Liver proteome of Rambouillet-crossbred wether sheep fed a diet without supplemental copper (1 to 265 of 4787)

Liver was taken at harvest from castrated male Rambouillet-crossbred sheep (wethers) that had eaten a basal diet with no added copper for 29 days, then washed in saline and frozen for label-free proteomics. The liver is the main organ that stores copper and moves it out through bile, and sheep are known to be especially prone to copper build-up and toxicity. These animals were the unsupplemented reference group in a study of how dietary copper affects copper-handling proteins in gut and liver.

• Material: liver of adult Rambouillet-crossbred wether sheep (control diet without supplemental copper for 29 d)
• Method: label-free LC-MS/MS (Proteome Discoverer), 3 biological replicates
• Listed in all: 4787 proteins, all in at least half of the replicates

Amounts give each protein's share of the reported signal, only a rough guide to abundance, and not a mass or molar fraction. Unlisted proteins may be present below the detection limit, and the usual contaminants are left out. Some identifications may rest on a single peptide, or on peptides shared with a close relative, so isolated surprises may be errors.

1. JEQ12_009809 Carbamoyl-phosphate synthase [ammonia], mitochondrial  3.8%
2. JEQ12_006453 Catalase  3%
3. JEQ12_017258 Enoyl reductase (ER) domain-containing protein  1.7%
4. GSTA1-1 glutathione transferase  1.7%
5. JEQ12_017500 Albumin domain-containing protein  1.5%
6. JEQ12_013887 Fatty acid-binding protein, liver  1.5%
7. HBBA Beta-A globin chain  1.4%
8. JEQ12_003597 Epoxide hydrolase 1  1.3%
9. JEQ12_013043 glutamate dehydrogenase  1.2%
10. JEQ12_008642 10-formyltetrahydrofolate dehydrogenase  1.1%
11. JEQ12_012748 Actin, cytoplasmic 1  1%
12. JEQ12_004984 Carboxylesterase type B domain-containing protein  1%
13. JEQ12_009104 Aldehyde dehydrogenase domain-containing protein  0.98%
14. JEQ12_012143 Globin family profile domain-containing protein  0.88%
15. HSD17B10 Hydroxysteroid 17-beta dehydrogenase 10  0.83%
16. JEQ12_004306 NADP-dependent oxidoreductase domain-containing protein  0.79%
17. ANXA6 Annexin  0.68%
18. JEQ12_017262 Enoyl reductase (ER) domain-containing protein  0.67%
19. JEQ12_008789 Fructose-bisphosphate aldolase  0.64%
20. JEQ12_002549 Protein disulfide-isomerase  0.63%
21. JEQ12_011796 Enoyl-CoA hydratase, mitochondrial  0.62%
22. JEQ12_014350 IF rod domain-containing protein  0.6%
23. LOC101104165 Flavin-containing monooxygenase  0.6%
24. HSD11B1 Hydroxysteroid 11-beta dehydrogenase 1  0.6%
25. JEQ12_014739 Histidine kinase/HSP90-like ATPase domain-containing protein  0.51%
26. JEQ12_016586 Peroxisomal multifunctional enzyme type 2  0.5%
27. JEQ12_013471 Argininosuccinate synthase  0.5%
28. JEQ12_012011 ATP synthase subunit alpha  0.49%
29. HBB Hemoglobin subunit beta  0.47%
30. JEQ12_009726 60 kDa heat shock protein, mitochondrial  0.45%
31. JEQ12_007353 Aldehyde dehydrogenase domain-containing protein  0.45%
32. JEQ12_014590 ATP synthase subunit beta  0.45%
33. JEQ12_014349 Uncharacterized protein  0.45%
34. JEQ12_018339 Uncharacterized protein  0.45%
35. JEQ12_007311 Phosphatidylethanolamine-binding protein 1  0.44%
36. JEQ12_003735 phosphopyruvate hydratase  0.44%
37. LOC114110581 Glyceraldehyde-3-phosphate dehydrogenase  0.42%
38. HSPA5 78 kDa glucose-regulated protein  0.41%
39. LOC101105400 17-beta-hydroxysteroid dehydrogenase type 6  0.41%
40. OTC Ornithine transcarbamylase, mitochondrial  0.39%
41. JEQ12_000644 glutathione transferase  0.39%
42. JEQ12_007272 4-hydroxyphenylpyruvate dioxygenase  0.38%
43. CYB5 Cytochrome b5  0.38%
44. LOC101119050 Dehydrogenase/reductase SDR family member 4  0.38%
45. JEQ12_015198 Cytochrome P450  0.38%
46. JEQ12_010645 Histone H2B  0.37%
47. JEQ12_001524 Peroxisomal bifunctional enzyme  0.37%
48. JEQ12_001131 Aldehyde dehydrogenase domain-containing protein  0.36%
49. JEQ12_007972 Protein disulfide-isomerase  0.35%
50. JEQ12_002983 Serine hydroxymethyltransferase  0.35%
51. JEQ12_015860 Protein disulfide-isomerase A4  0.35%
52. JEQ12_000464 Medium-chain specific acyl-CoA dehydrogenase, mitochondrial  0.34%
53. JEQ12_018461 Aldehyde dehydrogenase domain-containing protein  0.34%
54. JEQ12_000836 Methanethiol oxidase  0.34%
55. ACSM1 Acyl-CoA synthetase medium chain family member 1  0.34%
56. CA3 Carbonic anhydrase  0.34%
57. MTHFD1 C-1-tetrahydrofolate synthase, cytoplasmic  0.33%
58. JEQ12_018166 Alpha-1,4 glucan phosphorylase  0.33%
59. JEQ12_017458 UDP-glucuronosyltransferase  0.33%
60. FMO1 Flavin-containing monooxygenase  0.33%
61. HSD17B11 Hydroxysteroid 17-beta dehydrogenase 11  0.33%
62. AOX1 aldehyde oxidase  0.32%
63. MDH2 Malate dehydrogenase, mitochondrial  0.31%
64. TPI1 Triosephosphate isomerase  0.31%
65. JEQ12_001804 Signal recognition particle receptor subunit beta  0.3%
66. JEQ12_018293 Sorbitol dehydrogenase  0.3%
67. FMO5 Flavin-containing monooxygenase  0.3%
68. SOD1 Superoxide dismutase  0.3%
69. CALR Calreticulin  0.3%
70. JEQ12_012698 Cytochrome P450 3A  0.3%
71. SCP2 Sterol carrier protein 2  0.28%
72. JEQ12_017588 17beta-estradiol 17-dehydrogenase  0.28%
73. JEQ12_003573 MOSC domain-containing protein  0.26%
74. AHCY Adenosylhomocysteinase  0.26%
75. JEQ12_009796 Isocitrate dehydrogenase  0.26%
76. JEQ12_019889 Amine oxidase  0.25%
77. JEQ12_012031 3-ketoacyl-CoA thiolase, mitochondrial  0.25%
78. UGT1A6 UDP-glucuronosyltransferase  0.24%
79. JEQ12_010444 Glutathione S-transferase  0.24%
80. LOC101109129 Histone H4  0.24%
81. JEQ12_008736 Prostaglandin reductase 1  0.24%
82. JEQ12_008860 fructose-bisphosphatase  0.24%
83. JEQ12_006026 Ig-like domain-containing protein  0.24%
84. GPD1 Glycerol-3-phosphate dehydrogenase  0.23%
85. JEQ12_011527 Uncharacterized protein  0.23%
86. W5PHA3 Tr-type G domain-containing protein  0.23%
87. JEQ12_008915 AB hydrolase-1 domain-containing protein  0.23%
88. JEQ12_005035 Aspartate aminotransferase  0.23%
89. JEQ12_006672 Glycine N-acyltransferase-like protein  0.23%
90. JEQ12_014584 Retinol dehydrogenase 16-like  0.23%
91. DECR1 2,4-dienoyl-CoA reductase 1  0.23%
92. JEQ12_001934 carbonyl reductase (NADPH)  0.22%
93. JEQ12_000271 Aldo-keto reductase family 1 member A1  0.22%
94. JEQ12_007375 Short-chain specific acyl-CoA dehydrogenase, mitochondrial  0.21%
95. JEQ12_007035 Succinate dehydrogenase [ubiquinone] flavoprotein subunit, mitochondrial  0.2%
96. JEQ12_000787 Histone H2A  0.2%
97. JEQ12_010399 Uncharacterized protein  0.2%
98. JEQ12_004303 NADP-dependent oxidoreductase domain-containing protein  0.2%
99. JEQ12_018983 Uncharacterized protein  0.2%
100. HMGCS2 Hydroxymethylglutaryl-CoA synthase  0.19%
101. LOC101114075 Sulfotransferase  0.19%
102. JEQ12_011731 Short/branched chain specific acyl-CoA dehydrogenase, mitochondrial  0.19%
103. HSPA9 Stress-70 protein, mitochondrial  0.19%
104. JEQ12_002291 Propionyl-CoA carboxylase alpha chain, mitochondrial  0.19%
105. JEQ12_009727 10 kDa heat shock protein, mitochondrial  0.19%
106. JEQ12_008711 Delta-aminolevulinic acid dehydratase  0.18%
107. JEQ12_011646 Glutathione S-transferase omega  0.18%
108. HGD Homogentisate 1,2-dioxygenase  0.18%
109. JEQ12_005334 Cytochrome P450  0.18%
110. JEQ12_020461 Membrane-associated progesterone receptor component 1  0.18%
111. JEQ12_000415 Phosphoglucomutase-1  0.18%
112. PPIB Peptidyl-prolyl cis-trans isomerase  0.18%
113. JEQ12_014632 Methyltransferase type 11 domain-containing protein  0.18%
114. JEQ12_018098 Isovaleryl-CoA dehydrogenase, mitochondrial  0.18%
115. JEQ12_015205 NADH-cytochrome b5 reductase  0.17%
116. JEQ12_003220 14-3-3 domain-containing protein  0.17%
117. JEQ12_008187 3-ketoacyl-CoA thiolase, peroxisomal  0.17%
118. JEQ12_017466 UDP-glucuronosyltransferase  0.17%
119. JEQ12_011524 unspecific monooxygenase  0.17%
120. JEQ12_017264 Alcohol dehydrogenase class-3  0.17%
121. hsd20b2 20beta-hydroxysteroid dehydrogenase type 2  0.17%
122. JEQ12_018506 maleylacetoacetate isomerase  0.17%
123. JEQ12_017359 UDP-glucose 6-dehydrogenase  0.17%
124. PGK1 Phosphoglycerate kinase  0.17%
125. JEQ12_017260 Alcohol dehydrogenase 6  0.17%
126. JEQ12_004240 Ribosome receptor lysine/proline rich domain-containing protein  0.17%
127. HSPCA Heat shock protein 90 alpha family class A member 1  0.17%
128. JEQ12_010179 Multifunctional fusion protein  0.16%
129. JEQ12_014795 Myosin-9  0.16%
130. JEQ12_005276 Heterogeneous nuclear ribonucleoprotein L  0.16%
131. JEQ12_017256 Microsomal triglyceride transfer protein large subunit  0.16%
132. LOC101107401 glutathione transferase  0.16%
133. JEQ12_005055 Carboxylic ester hydrolase  0.16%
134. GOT1 Aspartate aminotransferase  0.16%
135. UGT1A3 UDP-glucuronosyltransferase  0.15%
136. JEQ12_007302 Acyl-CoA dehydrogenase family member 10  0.15%
137. VDAC1 Non-selective voltage-gated ion channel VDAC1  0.15%
138. IQGAP2 IQ motif containing GTPase activating protein 2  0.15%
139. JEQ12_004197 IF rod domain-containing protein  0.15%
140. JEQ12_018268 long-chain-fatty-acid--CoA ligase  0.15%
141. JEQ12_001791 Propionyl-CoA carboxylase beta chain, mitochondrial  0.15%
142. ASL Argininosuccinate lyase  0.15%
143. JEQ12_003591 Peptidyl-prolyl cis-trans isomerase  0.14%
144. JEQ12_007840 Electron transfer flavoprotein subunit alpha  0.14%
145. JEQ12_004301 NADP-dependent oxidoreductase domain-containing protein  0.14%
146. JEQ12_016412 Complement C3  0.14%
147. JEQ12_005626 Electron transfer flavoprotein subunit beta  0.14%
148. JEQ12_010686 Uncharacterized protein  0.14%
149. PARK7 protein deglycase  0.14%
150. PON1 Paraoxonase  0.14%
151. MDH1 Malate dehydrogenase  0.14%
152. JEQ12_015997 Calnexin  0.14%
153. JEQ12_012626 Heat shock protein beta-1  0.14%
154. JEQ12_013151 Long-chain-fatty-acid--CoA ligase  0.14%
155. JEQ12_009805 Long-chain specific acyl-CoA dehydrogenase, mitochondrial  0.13%
156. PRDX6 Peroxiredoxin-6  0.13%
157. JEQ12_013506 Spectrin alpha chain, non-erythrocytic 1  0.13%
158. JEQ12_005272 Uncharacterized protein  0.13%
159. ARG1 Arginase  0.13%
160. PRDX5 Peroxiredoxin-5  0.13%
161. EEF2 Eukaryotic translation elongation factor 2  0.13%
162. JEQ12_005320 NAD(P)-binding domain-containing protein  0.13%
163. JEQ12_000732 D-3-phosphoglycerate dehydrogenase  0.13%
164. JEQ12_006929 Alpha-methylacyl-CoA racemase  0.13%
165. JEQ12_014805 Sulfurtransferase  0.12%
166. LOC101123289 Indolethylamine N-methyltransferase-like  0.12%
167. SUCLG2 Succinate--CoA ligase  0.12%
168. JEQ12_006879 proton-translocating NAD(P)(+) transhydrogenase  0.12%
169. JEQ12_007539 Beta-ureidopropionase  0.12%
170. CALM2 Calmodulin 2  0.12%
171. GATM Glycine amidinotransferase  0.12%
172. AK2 Adenylate kinase 2, mitochondrial  0.12%
173. JEQ12_015336 Paraoxonase  0.12%
174. ACAD11 Acyl-CoA dehydrogenase family member 11  0.12%
175. JEQ12_014343 Integrin beta  0.12%
176. JEQ12_013951 Ubiquitin-40S ribosomal protein S27a  0.12%
177. PDIA6 Protein disulfide-isomerase A6  0.12%
178. JEQ12_015341 Electrogenic aspartate/glutamate antiporter SLC25A13, mitochondrial  0.11%
179. ANXA4 Annexin  0.11%
180. JEQ12_015178 Aconitate hydratase, mitochondrial  0.11%
181. JEQ12_006985 Carboxymethylenebutenolidase homolog  0.11%
182. HSPA1A Heat shock 70kDa protein 1A  0.11%
183. JEQ12_011667 Long-chain-fatty-acid--CoA ligase  0.11%
184. JEQ12_000460 Enoyl reductase (ER) domain-containing protein  0.11%
185. AIFM1 Apoptosis inducing factor mitochondria associated 1  0.11%
186. JEQ12_017463 UDP-glucuronosyltransferase  0.11%
187. JEQ12_014036 Aldose 1-epimerase  0.11%
188. JEQ12_013955 Spectrin beta chain  0.11%
189. MAT1A S-adenosylmethionine synthase  0.11%
190. LOC114111781 2-iminobutanoate/2-iminopropanoate deaminase  0.11%
191. JEQ12_007532 glutathione transferase  0.11%
192. JEQ12_017455 UDP-glycosyltransferases domain-containing protein  0.11%
193. JEQ12_002717 Amine oxidase  0.11%
194. JEQ12_008416 Putative protein-lysine deacylase ABHD14B  0.11%
195. ACSM3 Acyl-CoA synthetase medium chain family member 3  0.1%
196. RPS17 40S ribosomal protein S17  0.1%
197. LOC101104943 Cytochrome P450 2J2-like  0.1%
198. JEQ12_008414 N-acyl-aliphatic-L-amino acid amidohydrolase  0.1%
199. ZFAND6 Fumarylacetoacetase  0.1%
200. JEQ12_008381 Transketolase signature 1 domain-containing protein  0.1%
201. JEQ12_007465 Uncharacterized protein  0.1%
202. JEQ12_011706 Thioredoxin domain-containing protein  0.1%
203. JEQ12_000296 Cytochrome P450 4A11-like  0.1%
204. ESD S-formylglutathione hydrolase  0.1%
205. JEQ12_008639 urocanate hydratase  0.1%
206. ACADVL Acyl-CoA dehydrogenase very long chain  0.1%
207. VCP Transitional endoplasmic reticulum ATPase  0.099%
208. JEQ12_013715 enoyl-CoA hydratase  0.099%
209. JEQ12_012391 Acyl-coenzyme A synthetase ACSM5, mitochondrial  0.099%
210. JEQ12_004295 Rab GDP dissociation inhibitor  0.098%
211. JEQ12_014414 Tubulin alpha chain  0.097%
212. ERP29 Endoplasmic reticulum resident protein 29  0.097%
213. JEQ12_004179 phytanoyl-CoA dioxygenase  0.097%
214. JEQ12_006916 NAD kinase 2, mitochondrial  0.097%
215. JEQ12_004629 Transglutaminase-like domain-containing protein  0.096%
216. JEQ12_008728 SCP2 domain-containing protein  0.095%
217. JEQ12_019141 Calponin-homology (CH) domain-containing protein  0.095%
218. JEQ12_009823 Peroxisomal trans-2-enoyl-CoA reductase  0.095%
219. JEQ12_008354 Acyl-coenzyme A oxidase  0.094%
220. B2MVX0 ADP/ATP translocase  0.094%
221. JEQ12_003717 6-phosphogluconate dehydrogenase, decarboxylating  0.093%
222. JEQ12_002996 Multidrug and toxin extrusion protein  0.093%
223. JEQ12_012238 Enoyl-CoA delta isomerase 1, mitochondrial  0.092%
224. JEQ12_009084 Phosphoserine aminotransferase  0.092%
225. JEQ12_008362 Calponin-homology (CH) domain-containing protein  0.092%
226. PCK2 phosphoenolpyruvate carboxykinase (GTP)  0.091%
227. ALDH7A1 aldehyde dehydrogenase (NAD(+))  0.09%
228. LOC101119842 Sulfotransferase  0.09%
229. POR NADPH--cytochrome P450 reductase  0.089%
230. JEQ12_006922 Alanine--glyoxylate aminotransferase 2, mitochondrial  0.089%
231. JEQ12_010834 Tubulin beta chain  0.088%
232. LDHB L-lactate dehydrogenase  0.088%
233. CYP2E1 Cytochrome P450 2E1  0.086%
234. JEQ12_002567 Fatty acid synthase  0.086%
235. JEQ12_003383 Clathrin heavy chain  0.085%
236. JEQ12_015583 3-hydroxyisobutyrate dehydrogenase, mitochondrial  0.084%
237. JEQ12_013489 Choline/carnitine acyltransferase domain-containing protein  0.084%
238. JEQ12_009311 Iron-responsive element-binding protein 1  0.084%
239. DPYS Dihydropyrimidinase  0.083%
240. JEQ12_018867 Aldehyde dehydrogenase domain-containing protein  0.083%
241. UGT2B7 UDP-glucuronosyltransferase  0.083%
242. JEQ12_002458 Acyl-coenzyme A oxidase  0.083%
243. JEQ12_010174 NADP-dependent oxidoreductase domain-containing protein  0.081%
244. JEQ12_003143 Profilin  0.081%
245. HADH Hydroxyacyl-CoA dehydrogenase  0.081%
246. JEQ12_010827 ACB domain-containing protein  0.08%
247. JEQ12_017779 Hcy-binding domain-containing protein  0.08%
248. FH Fumarate hydratase, mitochondrial  0.079%
249. ATP5PD ATP synthase subunit d, mitochondrial  0.079%
250. LAP3 Cytosol aminopeptidase  0.079%
251. JEQ12_001911 Formimidoyltransferase-cyclodeaminase  0.079%
252. JEQ12_009055 Uncharacterized protein  0.078%
253. JEQ12_012212 Metallo-beta-lactamase domain-containing protein  0.078%
254. LOC101107486 Cytochrome P450 2C31-like  0.078%
255. JEQ12_002909 Prohibitin  0.078%
256. MMUT Methylmalonyl-CoA mutase, mitochondrial  0.078%
257. JEQ12_010327 Lactoylglutathione lyase  0.077%
258. JEQ12_018206 Annexin  0.075%
259. JEQ12_007595 Catechol O-methyltransferase  0.075%
260. PLS3 Plastin 3  0.074%
261. JEQ12_017167 Annexin  0.074%
262. JEQ12_005184 Glucose-6-phosphate isomerase  0.074%
263. COL6A3 Collagen type VI alpha 3 chain  0.074%
264. LOC101116273 Glutathione S-transferase omega  0.073%
265. JEQ12_001913 Terpene cyclase/mutase family member  0.072%

The urea-cycle enzyme carbamoyl-phosphate synthase leads the list, and ornithine transcarbamylase and argininosuccinate synthase are also among the more abundant proteins. Alongside them are catalase, glutathione transferases, epoxide hydrolase, carboxylesterase and liver fatty acid-binding protein, as expected for hepatocytes. Hemoglobin chains rank high because liver holds blood that saline washing does not fully remove.